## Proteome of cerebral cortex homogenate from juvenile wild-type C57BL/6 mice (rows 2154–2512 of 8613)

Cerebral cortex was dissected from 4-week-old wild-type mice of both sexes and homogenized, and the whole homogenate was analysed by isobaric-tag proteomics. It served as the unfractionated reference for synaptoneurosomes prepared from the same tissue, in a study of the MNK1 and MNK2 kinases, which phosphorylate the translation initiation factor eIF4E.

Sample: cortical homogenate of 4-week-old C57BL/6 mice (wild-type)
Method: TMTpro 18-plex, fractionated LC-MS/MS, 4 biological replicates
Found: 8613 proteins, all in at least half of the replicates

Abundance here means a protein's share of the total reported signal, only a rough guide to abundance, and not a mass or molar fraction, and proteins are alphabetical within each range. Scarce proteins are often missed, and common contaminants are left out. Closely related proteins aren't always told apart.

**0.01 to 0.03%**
4931406C07Rik Ester hydrolase C11orf54 homolog
Abca5 Cholesterol transporter ABCA5
Abcf2 ATP-binding cassette sub-family F member 2
Abcf3 ATP-binding cassette sub-family F member 3
Abhd10 Palmitoyl-protein thioesterase ABHD10, mitochondrial
Abi2 Abl interactor 2
Acadm Medium-chain specific acyl-CoA dehydrogenase, mitochondrial
Acap2 Arf-GAP with coiled-coil, ANK repeat and PH domain-containing protein
Ace Angiotensin-converting enzyme
Acot11 Acyl-coenzyme A thioesterase 11
Acsf3 Malonate--CoA ligase ACSF3, mitochondrial
Acss1 Acetyl-coenzyme A synthetase 2-like, mitochondrial
Acss2 Acetyl-coenzyme A synthetase, cytoplasmic
Adam10 Disintegrin and metalloproteinase domain-containing protein 10
Adar Double-stranded RNA-specific adenosine deaminase
Ado 2-aminoethanethiol dioxygenase
Adss1 Adenylosuccinate synthetase isozyme 1
Agap3 Arf-GAP with GTPase, ANK repeat and PH domain-containing protein 3
Agpat4 1-acyl-sn-glycerol-3-phosphate acyltransferase delta
Ahcyl2 Adenosylhomocysteinase
Akr1e2 1,5-anhydro-D-fructose reductase
Akt3 RAC-gamma serine/threonine-protein kinase
Alad Delta-aminolevulinic acid dehydratase
Ankib1 Ankyrin repeat and IBR domain-containing protein 1
Anxa11 Annexin A11
Anxa3 Annexin A3
Apbb1 Amyloid beta precursor protein binding family B member 1
Apex1 DNA repair nuclease/redox regulator APEX1
Aplp1 Amyloid beta precursor like protein 1
Apoa4 Apolipoprotein A-IV
Arfgap1 ADP-ribosylation factor GTPase-activating protein 1
Arhgef9 Rho guanine nucleotide exchange factor 9
Arih1 E3 ubiquitin-protein ligase ARIH1
Arl6ip5 PRA1 family protein 3
Armc1 Armadillo repeat-containing protein 1
Asah1 Acid ceramidase
Astn2 Astrotactin-2
Atg16l1 Autophagy-related protein 16-1
Atp2c1 Calcium-transporting ATPase type 2C member 1
Atp5mf ATP synthase F(0) complex subunit f, mitochondrial
Atp5mg ATP synthase F(0) complex subunit g, mitochondrial
Atp6ap2 Renin receptor
Brinp1 BMP/retinoic acid-inducible neural-specific protein 1
Brox BRO1 domain-containing protein BROX
Cacna1c Voltage-dependent L-type calcium channel subunit alpha-1C
Cacnb3 Voltage-dependent L-type calcium channel subunit beta-3
Cacng2 Voltage-dependent calcium channel gamma-2 subunit
Calcoco1 Calcium-binding and coiled-coil domain-containing protein 1
Camkk1 Calcium/calmodulin-dependent protein kinase kinase 1
Ccdc136 Coiled-coil domain-containing protein 136
Ccdc177 Coiled-coil domain-containing protein 177
Ccny Cyclin-Y
Cdc5l Cell division cycle 5-like protein
Cdipt CDP-diacylglycerol--inositol 3-phosphatidyltransferase
Celf4 CUGBP Elav-like family member 4
Cert1 Ceramide transfer protein
Cfl2 Cofilin-2
Chn1 N-chimaerin
Clpb Mitochondrial disaggregase
Clpp ATP-dependent Clp protease proteolytic subunit, mitochondrial
Cltb Clathrin light chain B
Cnn3 Calponin-3
Cntn4 Contactin-4
Col1a1 Collagen alpha-1(I) chain
Cops7a COP9 signalosome complex subunit 7a
Cpne1 Copine-1
Cpox Oxygen-dependent coproporphyrinogen-III oxidase, mitochondrial
Cpsf6 Cleavage and polyadenylation specificity factor subunit 6
Cpt1c Palmitoyl thioesterase CPT1C
Crat Carnitine O-acetyltransferase
Creld1 Protein disulfide isomerase Creld1
Crot Peroxisomal carnitine O-octanoyltransferase
Crtac1 Cartilage acidic protein 1
Csnk1a1 Casein kinase I isoform alpha
Csnk1g3 Casein kinase I isoform gamma-3
Cyb5r1 NADH-cytochrome b5 reductase 1
Dag1 Dystroglycan 1
Dapk1 Death-associated protein kinase 1
Dcps m7GpppX diphosphatase
Ddah2 Putative hydrolase DDAH2
Dek Protein DEK
Dennd4a DENN domain containing 4A
Dgke Diacylglycerol kinase epsilon
Dgkq Diacylglycerol kinase theta
Dhx36 ATP-dependent DNA/RNA helicase DHX36
Diaph2 Protein diaphanous homolog 2
Dnaja3 DnaJ homolog subfamily A member 3, mitochondrial
Dnaja4 DnaJ homolog subfamily A member 4
Dnajb2 DnaJ homolog subfamily B member 2
Dnajc3 DnaJ homolog subfamily C member 3
Dnpep Aspartyl aminopeptidase
Dock1 Dedicator of cytokinesis protein 1
Dusp3 Dual specificity protein phosphatase 3
Dync2h1 Cytoplasmic dynein 2 heavy chain 1
Dzank1 Double zinc ribbon and ankyrin repeat-containing protein 1
Echdc1 Ethylmalonyl-CoA decarboxylase
Eci2 Enoyl-CoA delta isomerase 2
Eefsec Selenocysteine-specific elongation factor
Egfr Epidermal growth factor receptor
Eif3m Eukaryotic translation initiation factor 3 subunit M
Enpp6 Glycerophosphocholine cholinephosphodiesterase ENPP6
Epha7 Ephrin type-A receptor 7
Ephb3 Ephrin type-B receptor 3
Erbin Erbin
Ero1a ERO1-like protein alpha
Faf2 FAS-associated factor 2
Fahd2a Oxaloacetate tautomerase Fahd2a, mitochondrial
Fam136a Protein FAM136A
Fam171a2 Protein FAM171A2
Fat3 Protocadherin Fat 3
Fgb Fibrinogen beta chain
Fhl1 Four and a half LIM domains protein 1
Fibp Acidic fibroblast growth factor intracellular-binding protein
Garnl3 GTPase-activating Rap/Ran-GAP domain-like protein 3
Gde1 Glycerophosphodiester phosphodiesterase 1
Gga1 ADP-ribosylation factor-binding protein GGA1
Gng3 Guanine nucleotide-binding protein G(I)/G(S)/G(O) subunit gamma-3
Gnpda1 Glucosamine-6-phosphate deaminase 1
Gprin3 G protein-regulated inducer of neurite outgrowth 3
Gpx4 Phospholipid hydroperoxide glutathione peroxidase GPX4
Grik3 Glutamate receptor ionotropic, kainate 3
Grm1 Metabotropic glutamate receptor 1
Gsdme Gasdermin-E
Gtf3c1 General transcription factor 3C polypeptide 1
Guk1 Guanylate kinase
H1-5 Histone H1.5
Habp4 Intracellular hyaluronan-binding protein 4
Hagh Hydroxyacylglutathione hydrolase, mitochondrial
Hbs1l HBS1-like protein
Hdac5 Histone deacetylase 5
Hdac6 Protein deacetylase HDAC6
Hecw1 E3 ubiquitin-protein ligase HECW1
Hint2 Adenosine 5'-monophosphoramidase HINT2
Hmgn5 High mobility group nucleosome-binding domain-containing protein 5
Homer2 Homer protein homolog 2
Hpca Neuron-specific calcium-binding protein hippocalcin
Hsbp1 Heat shock factor-binding protein 1
Hycc2 Hyccin 2
Igsf21 Immunoglobulin superfamily member 21
Insr Insulin receptor
Irgq Immunity-related GTPase family Q protein
Itgb8 Integrin beta-8
Jph3 Junctophilin-3
Kcnip4 Kv channel-interacting protein 4
Kctd12 BTB/POZ domain-containing protein KCTD12
Khdrbs3 KH domain-containing, RNA-binding, signal transduction-associated protein 3
Kif21b Kinesin-like protein KIF21B
Kit Mast/stem cell growth factor receptor Kit
Lamb1 Laminin subunit beta-1
Lars2 Probable leucine--tRNA ligase, mitochondrial
Lin7b Protein lin-7 homolog B
Lrrc40 Leucine-rich repeat-containing protein 40
Lrrc47 Leucine-rich repeat-containing protein 47
Lrrc8a Volume-regulated anion channel subunit LRRC8A
Lsm4 U6 snRNA-associated Sm-like protein LSm4
Luc7l3 Luc7-like protein 3
Man2c1 Alpha-mannosidase 2C1
Map7 Ensconsin
Map9 Microtubule-associated protein 9
Mblac2 Acyl-coenzyme A thioesterase MBLAC2
Mecr Enoyl-[acyl-carrier-protein] reductase, mitochondrial
Mgst3 Glutathione S-transferase 3, mitochondrial
Mib2 E3 ubiquitin-protein ligase MIB2
Micos13 MICOS complex subunit MIC13
Micu1 Calcium uptake protein 1, mitochondrial
Mms19 MMS19 nucleotide excision repair protein homolog
Mocs3 Adenylyltransferase and sulfurtransferase MOCS3
Mrpl37 Large ribosomal subunit protein mL37
Mrps22 Small ribosomal subunit protein mS22
Mta2 Metastasis-associated protein MTA2
Mtcl1 Microtubule cross-linking factor 1
Mtfr1l Mitochondrial fission regulator 1-like
Mtx3 Metaxin
Myl6 Myosin light polypeptide 6
Naa25 N-alpha-acetyltransferase 25, NatB auxiliary subunit
Naca Nascent polypeptide-associated complex subunit alpha
Nae1 NEDD8-activating enzyme E1 regulatory subunit
Nans N-acetylneuraminate-9-phosphate synthase
Nck2 Cytoplasmic protein NCK2
Ncoa5 Nuclear receptor coactivator 5
Ndel1 Nuclear distribution protein nudE-like 1
Ndufab1 Acyl carrier protein, mitochondrial
Ndufb3 NADH dehydrogenase [ubiquinone] 1 beta subcomplex subunit 3
Ndufs5 NADH dehydrogenase [ubiquinone] iron-sulfur protein 5
Ndufs7 NADH dehydrogenase [ubiquinone] iron-sulfur protein 7, mitochondrial
Nherf2 Na(+)/H(+) exchange regulatory cofactor NHE-RF2
Nipsnap3b Protein NipSnap homolog 3B
Nit1 Deaminated glutathione amidase
Nlrx1 NLR family member X1
Nup133 Nuclear pore complex protein Nup133
Nup214 Nuclear pore complex protein Nup214
Oscp1 Protein OSCP1
Pak5 Serine/threonine-protein kinase PAK 5
Pam Peptidyl-glycine alpha-amidating monooxygenase
Pank4 4'-phosphopantetheine phosphatase
Pbrm1 Protein polybromo-1
Pcdh17 Protocadherin 17
Pcdhgc5 Protocadherin gamma-C5
Pdk2 [Pyruvate dehydrogenase (acetyl-transferring)] kinase isozyme 2, mitochondrial
Pdlim5 PDZ and LIM domain protein 5
Pea15 Astrocytic phosphoprotein PEA-15
Pex1 Peroxisomal ATPase PEX1
Pfdn2 Prefoldin subunit 2
Pfkfb2 6-phosphofructo-2-kinase/fructose-2,6-bisphosphatase 2
Pgap1 GPI inositol-deacylase
Pgbd5 PiggyBac transposable element-derived protein 5
Pgm2 Phosphopentomutase
Pithd1 PITH domain-containing protein 1
Pitpnb Phosphatidylinositol transfer protein beta isoform
Plpp3 Phospholipid phosphatase 3
Pnp Purine nucleoside phosphorylase
Ppip5k1 Inositol hexakisphosphate and diphosphoinositol-pentakisphosphate kinase 1
Ppm1g Protein phosphatase 1G
Ppp2ca Serine/threonine-protein phosphatase 2A catalytic subunit alpha isoform
Ppp6r1 Serine/threonine-protein phosphatase 6 regulatory subunit 1
Prex2 Phosphatidylinositol 3,4,5-trisphosphate-dependent Rac exchanger 2 protein
Prkaa2 5'-AMP-activated protein kinase catalytic subunit alpha-2
Prpf3 U4/U6 small nuclear ribonucleoprotein Prp3
Prpf40a Pre-mRNA-processing factor 40 homolog A
Prrt2 Proline-rich transmembrane protein 2
Prune1 Exopolyphosphatase PRUNE1
Psd2 PH and SEC7 domain-containing protein 2
Psmd7 26S proteasome non-ATPase regulatory subunit 7
Psmd9 26S proteasome non-ATPase regulatory subunit 9
Psme1 Proteasome activator complex subunit 1
Ptges3 Prostaglandin E synthase 3
Ptgfrn Prostaglandin F2 receptor negative regulator
Ptms Parathymosin
Ptpa Serine/threonine-protein phosphatase 2A activator
Ptpn5 Tyrosine-protein phosphatase non-receptor type 5
Ptpn9 Tyrosine-protein phosphatase non-receptor type 9
Ptprn Receptor-type tyrosine-protein phosphatase-like N
Puf60 Poly(U)-binding-splicing factor PUF60
Pum1 Pumilio homolog 1
Purg Purine-rich element-binding protein gamma
Qrsl1 Glutamyl-tRNA(Gln) amidotransferase subunit A, mitochondrial
Rab21 Ras-related protein Rab-21
Rab23 Ras-related protein Rab-23
Rab35 Ras-related protein Rab-35
Rab39b Ras-related protein Rab-39B
Rab9b Ras-related protein Rab-9B
Ranbp3 Ran-binding protein 3
Rap2a Ras-related protein Rap-2a
Rapgef1 CRK SH3-binding GNRP
Rars2 Probable arginine--tRNA ligase, mitochondrial
Rbbp4 Histone-binding protein RBBP4
Rbm15 RNA-binding protein 15
Rbp1 Retinol-binding protein 1
Rdh14 Retinol dehydrogenase 14
Reps1 RalBP1-associated Eps domain-containing protein 1
Reps2 RalBP1-associated Eps domain-containing protein 2
Rgs6 Regulator of G-protein signaling 6
Rgs9 Regulator of G-protein signaling 9
Rheb GTP-binding protein Rheb
Rhog Rho-related GTP-binding protein RhoG
Rhot1 Mitochondrial Rho GTPase 1
Rictor Rapamycin-insensitive companion of mTOR
Rnmt mRNA cap guanine-N(7) methyltransferase
RO60 RNA-binding protein Ro60
Rpl18 Large ribosomal subunit protein eL18
Rpl21 Large ribosomal subunit protein eL21
Rpl23a Large ribosomal subunit protein uL23
Rpl24 Large ribosomal subunit protein eL24
Rpl27a Large ribosomal subunit protein uL15
Rpl29 Large ribosomal subunit protein eL29
Rpl36a Large ribosomal subunit protein eL42
Rpl7 Large ribosomal subunit protein uL30
Rplp1 Large ribosomal subunit protein P1
Rplp2 Large ribosomal subunit protein P2
Rps16 Small ribosomal subunit protein uS9
Rps5 Small ribosomal subunit protein uS7
Rps6kc1 Ribosomal protein S6 kinase delta-1
Rragc Ras-related GTP-binding protein C
Rtf1 RNA polymerase-associated protein RTF1 homolog
Sar1b Small COPII coat GTPase SAR1B
Sarnp SAP domain-containing ribonucleoprotein
Sbds Ribosome maturation protein SBDS
Scn2b Sodium channel regulatory subunit beta-2
Scrib Protein scribble homolog
Sec23ip SEC23-interacting protein
Sec63 Translocation protein SEC63 homolog
Selenbp1/Selenbp2 Methanethiol oxidase
Serpina1a/Serpina1c Alpha-1-antitrypsin 1-1
Serpinb1a Leukocyte elastase inhibitor A
Set Protein SET
Setd3 Actin-histidine N-methyltransferase
Setd7 Histone-lysine N-methyltransferase SETD7
Sez6l2 Seizure 6-like protein 2
Shisa7 Protein shisa-7
Skic2 Superkiller complex protein 2
Skic3 Superkiller complex protein 3
Slc12a6 Solute carrier family 12 member 6
Slc17a7 Vesicular glutamate transporter 1
Slc1a4 Neutral amino acid transporter A
Slc25a20 Mitochondrial carnitine/acylcarnitine carrier protein
Slc25a27 Mitochondrial uncoupling protein 4
Slc25a46 Mitochondrial outer membrane protein SLC25A46
Slc25a51 Mitochondrial nicotinamide adenine dinucleotide transporter SLC25A51
Slc44a2 Choline transporter-like protein 2
Slc6a7 Sodium-dependent proline transporter
Snrnp70 U1 small nuclear ribonucleoprotein 70 kDa
Specc1l Cytospin-A
Srsf5 Serine/arginine-rich splicing factor 5
Srsf7 Serine/arginine-rich splicing factor 7
Ssrp1 FACT complex subunit SSRP1
Stat3 Signal transducer and activator of transcription 3
Stim1 Stromal interaction molecule 1
Stoml2 Stomatin-like protein 2, mitochondrial
Stub1 E3 ubiquitin-protein ligase CHIP
Stx12 Syntaxin-12
Stxbp3 Syntaxin-binding protein 3
Tacc1 Transforming acidic coiled-coil-containing protein 1
Tagln Transgelin
Taok2 Serine/threonine-protein kinase TAO2
Tars2 Threonine--tRNA ligase, mitochondrial
Tax1bp1 Tax1-binding protein 1 homolog
Tbc1d17 TBC1 domain family member 17
Tbc1d9b TBC1 domain family member 9B
Tbr1 T-box brain protein 1
Tcea1 Transcription elongation factor A protein 1
Tcf20 Transcription factor 20
Tdrkh Tudor and KH domain-containing protein
Tecpr2 Tectonin beta-propeller repeat containing 2
Tenm3 Teneurin-3
Tgm2 Protein-glutamine gamma-glutamyltransferase 2
Thoc2 THO complex subunit 2
Thumpd1 THUMP domain-containing protein 1
Timm50 Mitochondrial import inner membrane translocase subunit TIM50
Tmed9 Transmembrane emp24 domain-containing protein 9
Tmem132a Transmembrane protein 132A
Tmem163 Transmembrane protein 163
Tmsb4x Thymosin beta-4
Tpm1 Tropomyosin 1, alpha
Trappc11 Trafficking protein particle complex subunit 11
Trappc12 Trafficking protein particle complex subunit 12
Tst Thiosulfate sulfurtransferase
Ttc1 Tetratricopeptide repeat protein 1
Ttll12 Tubulin--tyrosine ligase-like protein 12
Txndc5 Thioredoxin domain-containing protein 5
U2surp U2 snRNP-associated SURP motif-containing protein
Uap1l1 UDP-N-acetylhexosamine pyrophosphorylase-like protein 1
Uba3 NEDD8-activating enzyme E1 catalytic subunit
Ubqln1 Ubiquilin-1
Ubr2 E3 ubiquitin-protein ligase UBR2
Uchl5 Ubiquitin carboxyl-terminal hydrolase isozyme L5
Unc80 Protein unc-80 homolog
Usp10 Ubiquitin carboxyl-terminal hydrolase 10
Usp31 Ubiquitin carboxyl-terminal hydrolase
Usp32 Ubiquitin carboxyl-terminal hydrolase 32
Usp4 Ubiquitin carboxyl-terminal hydrolase 4
Vars2 Valine--tRNA ligase, mitochondrial
Vps11 Vacuolar protein sorting-associated protein 11 homolog
Vps41 Vacuolar protein sorting-associated protein 41 homolog
Wipf3 WAS/WASL-interacting protein family member 3
Xpot Exportin-T
Xrn2 5'-3' exoribonuclease 2
Yme1l1 ATP-dependent zinc metalloprotease YME1L1
Zc3h15 Zinc finger CCCH domain-containing protein 15
Zyg11b Protein zyg-11 homolog B